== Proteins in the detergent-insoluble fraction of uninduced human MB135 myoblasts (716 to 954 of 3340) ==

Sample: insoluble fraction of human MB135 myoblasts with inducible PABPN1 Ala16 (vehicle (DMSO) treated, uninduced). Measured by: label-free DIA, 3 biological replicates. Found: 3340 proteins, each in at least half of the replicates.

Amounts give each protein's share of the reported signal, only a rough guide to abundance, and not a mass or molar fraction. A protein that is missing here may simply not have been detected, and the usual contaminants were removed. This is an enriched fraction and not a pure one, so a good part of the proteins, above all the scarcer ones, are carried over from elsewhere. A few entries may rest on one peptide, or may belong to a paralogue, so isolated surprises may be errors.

rank,gene name,name,amount (ppm),found in,annotated in
716,ASPH,Aspartyl/asparaginyl beta-hydroxylase,41,3/3,endoplasmic reticulum and sarcoplasmic reticulum membrane
717,CREB1,Cyclic AMP-responsive element-binding protein 1,40,3/3,nucleus
718,PPP1CA,Serine/threonine-protein phosphatase PP1-alpha catalytic subunit,40,3/3,cytoplasm and nucleus
719,PLOD2,"Procollagen-lysine,2-oxoglutarate 5-dioxygenase 2",40,3/3,rough endoplasmic reticulum membrane
720,JSRP1,Junctional sarcoplasmic reticulum protein 1,40,3/3,sarcoplasmic reticulum membrane and endoplasmic reticulum
721,HSPA6,Heat shock 70 kDa protein 6,40,3/3,
722,CCT8,T-complex protein 1 subunit theta,40,3/3,cytoplasm and cytoskeleton
723,FAT1,Protocadherin Fat 1,40,3/3,cell membrane and nucleus
724,PRC1,Protein regulator of cytokinesis 1,40,3/3,nucleus and cytoplasm
725,ITGB1,Integrin beta-1,40,3/3,cell membrane and cell projection
726,TMEM109,Voltage-gated monoatomic cation channel TMEM109,40,3/3,nucleus and endoplasmic reticulum
727,CDK4,Cyclin-dependent kinase 4,40,3/3,cytoplasm and nucleus
728,PRPF40A,Pre-mRNA-processing factor 40 homolog A,39,3/3,nucleus
729,ALDH18A1,Delta-1-pyrroline-5-carboxylate synthase,39,3/3,mitochondrion
730,BNC2,Zinc finger protein basonuclin-2,39,3/3,nucleus
731,ARHGDIA,Rho GDP-dissociation inhibitor 1,39,3/3,cytoplasm
732,NDUFV2,"NADH dehydrogenase [ubiquinone] flavoprotein 2, mitochondrial",39,3/3,mitochondrion
733,DDX6,Probable ATP-dependent RNA helicase DDX6,39,3/3,cytoplasm and p-body
734,PPIL1,Peptidyl-prolyl cis-trans isomerase-like 1,39,3/3,nucleus
735,LUZP1,Leucine zipper protein 1,39,3/3,cytoplasm and cytoskeleton
736,TPR,Nucleoprotein TPR,39,3/3,nucleus and nuclear pore complex
737,FBLL1/FBL,RNA 2'-O-methyltransferase FBLL1,39,3/3,nucleus and nucleolus
738,XRN2,5'-3' exoribonuclease 2,39,3/3,nucleus and nucleolus
739,NXF1,Nuclear RNA export factor 1,39,3/3,nucleus and nucleoplasm
740,SRP14,Signal recognition particle 14 kDa protein,39,3/3,cytoplasm
741,STAG1,Cohesin subunit SA-1,38,3/3,nucleus and chromosome
742,TPM1,Tropomyosin alpha-1 chain,38,3/3,cytoplasm and cytoskeleton
743,RAC1,Ras-related C3 botulinum toxin substrate 1,38,3/3,cell membrane and melanosome
744,COL11A1,Collagen alpha-1(XI) chain,38,3/3,secreted and extracellular space
745,HMGB3,High mobility group protein B3,38,3/3,nucleus and chromosome
746,ISY1,Pre-mRNA-splicing factor ISY1 homolog,38,3/3,nucleus
747,UTRN,Utrophin,38,3/3,postsynaptic cell membrane and cytoplasm
748,PLP2,Proteolipid protein 2,38,3/3,membrane
749,STOM,Stomatin,38,3/3,cell membrane and cytoplasm
750,CSRP2,Cysteine and glycine-rich protein 2,37,3/3,nucleus
751,MIF,Macrophage migration inhibitory factor,37,3/3,secreted and cytoplasm
752,PRDX3,"Thioredoxin-dependent peroxide reductase, mitochondrial",37,3/3,mitochondrion and cytoplasm
753,CPSF1,Cleavage and polyadenylation specificity factor subunit 1,37,3/3,nucleus and nucleoplasm
754,SRSF2,Serine/arginine-rich splicing factor 2,37,3/3,nucleus and nucleoplasm
755,VASP,Vasodilator-stimulated phosphoprotein,37,2/3,cytoplasm and cytoskeleton
756,BUD31,Protein BUD31 homolog,37,3/3,nucleus
757,RAD23A/RAD23B,UV excision repair protein RAD23 homolog A,37,3/3,nucleus
758,SEPTIN2,Septin-2,37,3/3,cytoplasm and cytoskeleton
759,HDGFL3,Hepatoma-derived growth factor-related protein 3,36,3/3,nucleus
760,EIF1B/EIF1,Eukaryotic translation initiation factor 1b,36,3/3,
761,FLOT1,Flotillin-1,36,3/3,cell membrane and endosome
762,MRE11,Double-strand break repair protein MRE11,36,3/3,nucleus and chromosome
763,TBL1XR1,F-box-like/WD repeat-containing protein TBL1XR1,36,3/3,nucleus
764,PAK1IP1,p21-activated protein kinase-interacting protein 1,36,3/3,nucleus and nucleolus
765,PALM2AKAP2,PALM2-AKAP2 fusion protein,36,3/3,apical cell membrane
766,ATP2A2,Sarcoplasmic/endoplasmic reticulum calcium ATPase 2,36,3/3,endoplasmic reticulum and sarcoplasmic reticulum membrane
767,GANAB,Neutral alpha-glucosidase AB,36,3/3,endoplasmic reticulum and Golgi
768,RFC4,Replication factor C subunit 4,36,3/3,nucleus
769,FHL2,Four and a half LIM domains protein 2,36,3/3,cytoplasm and nucleus
770,NOP14,Nucleolar protein 14,36,3/3,nucleus and nucleolus
771,PRDX5,"Peroxiredoxin-5, mitochondrial",36,3/3,mitochondrion and cytoplasm
772,CDH15,Cadherin-15,36,3/3,cell membrane
773,DDX47,Probable ATP-dependent RNA helicase DDX47,36,3/3,nucleus and nucleolus
774,POLR2A,DNA-directed RNA polymerase II subunit RPB1,36,3/3,nucleus and cytoplasm
775,CUL4A,Cullin-4A,36,3/3,
776,PSMC2,26S proteasome regulatory subunit 7,36,3/3,cytoplasm
777,PNO1,RNA-binding protein PNO1,36,3/3,nucleus and nucleolus
778,PSMA7,Proteasome subunit alpha type-7,36,3/3,cytoplasm and nucleus
779,RCN1,Reticulocalbin-1,36,3/3,endoplasmic reticulum
780,JUN,Transcription factor Jun,35,3/3,nucleus
781,RSU1,Ras suppressor protein 1,35,3/3,
782,BRWD1,Bromodomain and WD repeat-containing protein 1,35,3/3,cytoplasm and nucleus
783,CRYAB,Alpha-crystallin B chain,35,3/3,cytoplasm and nucleus
784,TCOF1,Treacle protein,35,3/3,nucleus and nucleolus
785,CANX,Calnexin,35,3/3,endoplasmic reticulum and mitochondrion
786,CMSS1,Protein CMSS1,35,3/3,
787,KANK2,KN motif and ankyrin repeat domain-containing protein 2,35,3/3,cytoplasm and mitochondrion
788,TCAF2,TRPM8 channel-associated factor 2,35,3/3,cell membrane
789,ATP6V1B2,"V-type proton ATPase subunit B, brain isoform",35,3/3,apical cell membrane and melanosome
790,ADNP,Activity-dependent neuroprotector homeobox protein,35,3/3,nucleus and chromosome
791,SMC6,Structural maintenance of chromosomes protein 6,35,3/3,nucleus and chromosome
792,ODF2,Outer dense fiber protein 2,35,3/3,cytoplasm and cytoskeleton
793,JADE1,Protein Jade-1,35,3/3,nucleus and chromosome
794,CMAS,N-acylneuraminate cytidylyltransferase,35,3/3,nucleus
795,CORO6/CORO1C,Coronin-6,35,3/3,
796,RBMS1/RBMS3,"RNA-binding motif, single-stranded-interacting protein 1",35,3/3,nucleus
797,LCP1/PLS3/PLS1,Plastin-2,35,3/3,cytoplasm and cytoskeleton
798,TRIM72,Tripartite motif-containing protein 72,35,3/3,cell membrane and sarcolemma
799,BYSL,Bystin,34,3/3,cytoplasm and nucleus
800,GATAD2A,Transcriptional repressor p66-alpha,34,3/3,nucleus and chromosome
801,ARL6IP6,ADP-ribosylation factor-like protein 6-interacting protein 6,34,3/3,nucleus
802,RPL37A,Large ribosomal subunit protein eL43,34,3/3,cytoplasm
803,SRP9,Signal recognition particle 9 kDa protein,34,3/3,cytoplasm
804,NIBAN2,Protein Niban 2,34,3/3,cytoplasm and cytosol
805,ALDH1A1,Aldehyde dehydrogenase 1A1,34,3/3,cytoplasm and cytosol
806,NCBP3,Nuclear cap-binding protein subunit 3,34,3/3,nucleus and cytoplasm
807,PSMC6,26S proteasome regulatory subunit 10B,34,3/3,cytoplasm and nucleus
808,ACADSB,"Short/branched chain specific acyl-CoA dehydrogenase, mitochondrial",34,3/3,mitochondrion
809,NUP35,Nucleoporin NUP35,34,3/3,nucleus and nuclear pore complex
810,KAT7,Histone acetyltransferase KAT7,34,3/3,nucleus and chromosome
811,JUNB,Transcription factor JunB,34,3/3,nucleus
812,CCDC9B,Coiled-coil domain-containing protein 9B,34,3/3,
813,MDH2,"Malate dehydrogenase, mitochondrial",34,3/3,mitochondrion
814,RAB11B,Ras-related protein Rab-11B,34,3/3,recycling endosome membrane and cytoplasmic vesicle
815,FUBP3,Far upstream element-binding protein 3,34,3/3,nucleus
816,AP2A1,AP-2 complex subunit alpha-1,34,3/3,cell membrane and membrane
817,TAGLN,Transgelin,33,3/3,cytoplasm
818,MCM7,DNA replication licensing factor MCM7,33,3/3,nucleus and chromosome
819,POLR2E,"DNA-directed RNA polymerases I, II, and III subunit RPABC1",33,3/3,nucleus and nucleolus
820,BUB3,Mitotic checkpoint protein BUB3,33,3/3,nucleus and chromosome
821,DPM1,Dolichol-phosphate mannosyltransferase subunit 1,33,3/3,endoplasmic reticulum
822,DECR1,"2,4-dienoyl-CoA reductase [(3E)-enoyl-CoA-producing], mitochondrial",33,3/3,mitochondrion
823,UBA3,NEDD8-activating enzyme E1 catalytic subunit,33,2/3,
824,ARF6,ADP-ribosylation factor 6,33,3/3,cytoplasm and cytosol
825,ZNF292,Zinc finger protein 292,33,3/3,nucleus
826,COX5B,"Cytochrome c oxidase subunit 5B, mitochondrial",33,3/3,mitochondrion
827,S100A11,Protein S100-A11,33,3/3,cytoplasm and nucleus
828,RPL10A,Large ribosomal subunit protein uL1,33,3/3,cytoplasm
829,KPNA3/KPNA4,Importin subunit alpha-4,33,3/3,cytoplasm and nucleus
830,MDH1,"Malate dehydrogenase, cytoplasmic",33,3/3,cytoplasm and cytosol
831,ARID1A,AT-rich interactive domain-containing protein 1A,33,3/3,nucleus
832,PLOD1,"Procollagen-lysine,2-oxoglutarate 5-dioxygenase 1",33,3/3,rough endoplasmic reticulum membrane
833,DIMT1,Dimethyladenosine transferase,33,3/3,nucleus and nucleoplasm
834,TMEM43,Transmembrane protein 43,33,3/3,endoplasmic reticulum and nucleus
835,UQCRC2,"Cytochrome b-c1 complex subunit 2, mitochondrial",33,3/3,mitochondrion
836,NUP88,Nuclear pore complex protein Nup88,33,3/3,nucleus and nuclear pore complex
837,CAND1,Cullin-associated NEDD8-dissociated protein 1,32,3/3,cytoplasm and nucleus
838,APEX1,DNA repair nuclease/redox regulator APEX1,32,3/3,nucleus and nucleolus
839,HOXC11,Homeobox protein Hox-C11,32,3/3,nucleus
840,DNAJB6,DnaJ homolog subfamily B member 6,32,3/3,cytoplasm and perinuclear region
841,MAP4,Microtubule-associated protein 4,32,3/3,cytoplasm and cytoskeleton
842,CCBE1,Collagen and calcium-binding EGF domain-containing protein 1,32,3/3,secreted
843,BRWD3/PHIP/BRWD1,Bromodomain and WD repeat-containing protein 3,32,3/3,
844,RBM25,RNA-binding protein 25,32,3/3,nucleus and cytoplasm
845,EEF1G,Elongation factor 1-gamma,32,3/3,
846,SLC25A11,Mitochondrial 2-oxoglutarate/malate carrier protein,32,3/3,mitochondrion
847,PARK7,Parkinson disease protein 7,32,3/3,cell membrane and cytoplasm
848,CENPN,Centromere protein N,32,3/3,nucleus and chromosome
849,GNL1,Guanine nucleotide-binding protein-like 1,32,3/3,
850,NCBP2,Nuclear cap-binding protein subunit 2,32,3/3,nucleus and cytoplasm
851,LDHB,L-lactate dehydrogenase B chain,32,3/3,cytoplasm and mitochondrion
852,CCDC137,Coiled-coil domain-containing protein 137,32,3/3,chromosome
853,SFXN3,Sideroflexin-3,31,3/3,mitochondrion
854,FYN/YES1/SRC,Tyrosine-protein kinase Fyn,31,3/3,cytoplasm and nucleus
855,CHERP,Calcium homeostasis endoplasmic reticulum protein,31,3/3,cytoplasm and perinuclear region
856,PSMD7,26S proteasome non-ATPase regulatory subunit 7,31,3/3,
857,NAA40,N-alpha-acetyltransferase 40,31,3/3,cytoplasm and nucleus
858,DLST,"Dihydrolipoyllysine-residue succinyltransferase component of 2-oxoglutarate dehydrogenase complex, mitochondrial",31,3/3,mitochondrion and nucleus
859,RUNX2,Runt-related transcription factor 2,31,3/3,nucleus and cytoplasm
860,KLHL41,Kelch-like protein 41,31,3/3,cytoplasm and cytoskeleton
861,MYO1B,Unconventional myosin-Ib,31,3/3,
862,NSMCE3,Non-structural maintenance of chromosomes element 3 homolog,31,3/3,cytoplasm and nucleus
863,FXR2,RNA-binding protein FXR2,31,3/3,cytoplasm and cytoplasmic ribonucleoprotein granule
864,GPI,Glucose-6-phosphate isomerase,31,3/3,cytoplasm and secreted
865,PSMB1,Proteasome subunit beta type-1,31,3/3,cytoplasm and nucleus
866,ZFR,Zinc finger RNA-binding protein,31,3/3,nucleus and cytoplasm
867,UBA1,Ubiquitin-like modifier-activating enzyme 1,31,3/3,cytoplasm and mitochondrion
868,APOBEC3C,DNA dC->dU-editing enzyme APOBEC-3C,31,3/3,nucleus and cytoplasm
869,PSMC3,26S proteasome regulatory subunit 6A,31,3/3,cytoplasm and nucleus
870,IFI16,Gamma-interferon-inducible protein 16,31,3/3,nucleus and cytoplasm
871,MOXD1,DBH-like monooxygenase protein 1,31,3/3,endoplasmic reticulum
872,NUP133,Nuclear pore complex protein Nup133,30,3/3,nucleus and nuclear pore complex
873,ADH5,Alcohol dehydrogenase class-3,30,3/3,cytoplasm
874,MAFF,Transcription factor MafF,30,3/3,nucleus
875,RBBP7,Histone-binding protein RBBP7,30,3/3,nucleus
876,RBX1,E3 ubiquitin-protein ligase RBX1,30,3/3,cytoplasm and nucleus
877,EIF3G,Eukaryotic translation initiation factor 3 subunit G,30,3/3,cytoplasm and nucleus
878,CCT3,T-complex protein 1 subunit gamma,30,3/3,cytoplasm
879,NUMB,Protein numb homolog,30,3/3,cell membrane and endosome membrane
880,PSMB7,Proteasome subunit beta type-7,30,3/3,cytoplasm and nucleus
881,C3,Complement C3,30,3/3,secreted and cell surface
882,POLR2H,"DNA-directed RNA polymerases I, II, and III subunit RPABC3",30,3/3,nucleus and nucleolus
883,ATP5PO,"ATP synthase peripheral stalk subunit OSCP, mitochondrial",30,3/3,mitochondrion
884,SLC4A7,Sodium bicarbonate cotransporter 3,30,3/3,basolateral cell membrane and apical cell membrane
885,RPLP2,Large ribosomal subunit protein P2,30,3/3,
886,CKAP2,Cytoskeleton-associated protein 2,30,3/3,cytoplasm and cytoskeleton
887,MSI2,RNA-binding protein Musashi homolog 2,30,3/3,cytoplasm
888,EIF1AX,"Eukaryotic translation initiation factor 1A, X-chromosomal",30,3/3,cytoplasm
889,PMPCB,Mitochondrial-processing peptidase subunit beta,30,3/3,mitochondrion
890,HDGFL2,Hepatoma-derived growth factor-related protein 2,30,3/3,nucleus and cytoplasm
891,MPRIP,Myosin phosphatase Rho-interacting protein,30,3/3,cytoplasm and cytoskeleton
892,CSNK2B,Casein kinase II subunit beta,30,3/3,nucleus
893,HCFC1,Host cell factor 1,30,3/3,cytoplasm and nucleus
894,CARD19,Caspase recruitment domain-containing protein 19,30,3/3,nucleus and endoplasmic reticulum
895,ACADM,"Medium-chain specific acyl-CoA dehydrogenase, mitochondrial",30,3/3,mitochondrion
896,NUP107,Nuclear pore complex protein Nup107,29,3/3,nucleus and nuclear pore complex
897,DDX23,Probable ATP-dependent RNA helicase DDX23,29,3/3,nucleus and chromosome
898,GNS,N-acetylglucosamine-6-sulfatase,29,3/3,lysosome
899,ADARB1,Double-stranded RNA-specific editase 1,29,3/3,nucleus and nucleolus
900,ZNF800,Zinc finger protein 800,29,3/3,nucleus
901,RAB5A/RAB5C/RAB5B,Ras-related protein Rab-5A,29,3/3,cell membrane and early endosome membrane
902,AP2B1/AP1B1,AP-2 complex subunit beta,29,3/3,cell membrane and membrane
903,CTSB,Cathepsin B,29,3/3,lysosome and melanosome
904,ZCCHC10,Zinc finger CCHC domain-containing protein 10,29,3/3,
905,PLIN3,Perilipin-3,29,3/3,lipid droplet and endosome membrane
906,BCL7C,B-cell CLL/lymphoma 7 protein family member C,29,3/3,
907,ISG20L2,Interferon-stimulated 20 kDa exonuclease-like 2,29,3/3,nucleus and nucleolus
908,PHF5A,PHD finger-like domain-containing protein 5A,29,3/3,nucleus
909,S100A13,Protein S100-A13,29,3/3,cytoplasm and secreted
910,MPG,DNA-3-methyladenine glycosylase,29,3/3,cytoplasm and mitochondrion
911,PLEKHA6,Pleckstrin homology domain-containing family A member 6,29,3/3,
912,CCDC59,Thyroid transcription factor 1-associated protein 26,29,3/3,nucleus
913,PSMC1,26S proteasome regulatory subunit 4,29,3/3,cytoplasm and nucleus
914,ATAD3A,ATPase family AAA domain-containing protein 3A,29,3/3,mitochondrion
915,KAT6A,Histone acetyltransferase KAT6A,28,3/3,nucleus and nucleolus
916,NDUFB4,NADH dehydrogenase [ubiquinone] 1 beta subcomplex subunit 4,28,3/3,mitochondrion
917,CLTCL1/CLTC,Clathrin heavy chain 2,28,3/3,cytoplasmic vesicle membrane and membrane
918,AK4,"Adenylate kinase 4, mitochondrial",28,3/3,mitochondrion
919,TIA1/TIAL1,Cytotoxic granule associated RNA binding protein TIA1,28,3/3,nucleus and cytoplasm
920,KRI1,Protein KRI1 homolog,28,3/3,
921,PRPF38A,Pre-mRNA-splicing factor 38A,28,3/3,nucleus
922,ATP6V1A,V-type proton ATPase catalytic subunit A,28,3/3,cytoplasm and cytosol
923,SMC5,Structural maintenance of chromosomes protein 5,28,3/3,nucleus and chromosome
924,TALDO1,Transaldolase,28,3/3,nucleus and cytoplasm
925,VPS26A,Vacuolar protein sorting-associated protein 26A,28,3/3,cytoplasm and endosome membrane
926,RBM19,Probable RNA-binding protein 19,28,3/3,nucleus and nucleolus
927,SP140L,Nuclear body protein SP140-like protein,28,3/3,
928,ZNF445,Zinc finger protein 445,28,3/3,nucleus
929,SNTB1,Beta-1-syntrophin,28,3/3,cell membrane and sarcolemma
930,PEBP1,Phosphatidylethanolamine-binding protein 1,28,3/3,cytoplasm
931,RPL9,Large ribosomal subunit protein uL6,28,3/3,cytoplasm
932,EHMT2,Histone-lysine N-methyltransferase EHMT2,28,3/3,nucleus and chromosome
933,TNNI1,"Troponin I, slow skeletal muscle",28,3/3,
934,HDGF,Hepatoma-derived growth factor,28,3/3,nucleus and cytoplasm
935,EWSR1,RNA-binding protein EWS,28,3/3,nucleus and cytoplasm
936,EFHD2,EF-hand domain-containing protein D2,28,3/3,membrane raft
937,ARPC1A,Actin-related protein 2/3 complex subunit 1A,28,3/3,cytoplasm and cytoskeleton
938,FYTTD1,UAP56-interacting factor,28,3/3,nucleus and nucleoplasm
939,PDIA4,Protein disulfide-isomerase A4,28,3/3,endoplasmic reticulum and melanosome
940,TRIP12,E3 ubiquitin-protein ligase TRIP12,28,3/3,nucleus and nucleoplasm
941,EIF2AK2,"Interferon-induced, double-stranded RNA-activated protein kinase",28,3/3,cytoplasm and nucleus
942,SMARCC1,SWI/SNF complex subunit SMARCC1,28,3/3,nucleus and cytoplasm
943,SCP2,Sterol carrier protein 2,27,3/3,peroxisome and cytoplasm
944,TXN,Thioredoxin,27,3/3,nucleus and cytoplasm
945,RRP7A,Ribosomal RNA-processing protein 7 homolog A,27,3/3,nucleus and nucleolus
946,WRNIP1,ATPase WRNIP1,27,3/3,nucleus and cytoplasm
947,YLPM1,YLP motif-containing protein 1,27,3/3,nucleus
948,NSMCE4A,Non-structural maintenance of chromosomes element 4 homolog A,27,3/3,nucleus and chromosome
949,PARN,Poly(A)-specific ribonuclease PARN,27,3/3,nucleus and cytoplasm
950,EIF3L,Eukaryotic translation initiation factor 3 subunit L,27,3/3,cytoplasm
951,TECR,Very-long-chain enoyl-CoA reductase,27,3/3,endoplasmic reticulum
952,HDLBP,Vigilin,27,3/3,cytoplasm and nucleus
953,MPHOSPH10,U3 small nucleolar ribonucleoprotein protein MPP10,27,3/3,nucleus and nucleolus
954,SPIN1,Spindlin-1,27,3/3,nucleus and nucleolus